**Rattus norvegicus Camp (Cathelicidin antimicrobial peptide)**

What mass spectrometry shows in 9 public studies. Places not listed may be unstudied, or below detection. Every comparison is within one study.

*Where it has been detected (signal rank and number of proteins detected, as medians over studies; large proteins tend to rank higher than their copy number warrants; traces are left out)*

* blood [no. 160 of 1400 (1 study)]
* saliva [no. 240 of 360 (1 study)]
* skin [no. 500 of 780 (1 study)]
* lung [no. 1900 of 7600 (2 studies)]
* spinal cord [no. 4000 of 7100 (1 study)]

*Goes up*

* 4 h after 13.5 min ischemia-reperfusion vs early time point, without preconditioning — left ventricular myocardium of adult male Sprague-Dawley rats — 11-fold (n=8)
* 3 h after oleic acid vs before treatment — lung tissue of rats — 6.2-fold (n=3)
* 6 h after oleic acid vs before treatment — lung tissue of rats — 8.2-fold (n=3)
* 24 h after oleic acid vs before treatment — lung tissue of rats — 1.6-fold (n=3)
* iE-DAP (24 h) vs untreated — rat alveolar macrophage NR8383 cells — 1.5-fold (n=4)

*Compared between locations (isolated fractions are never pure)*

* defect callus with scaffold vs contralateral bone, non-diabetic rats, 21 days — femoral bone tissue of rats — 3.6-fold lower (n=4)
* defect callus with scaffold vs contralateral bone, diabetic rats, 21 days — femoral bone tissue of rats — 2.4-fold lower (n=4)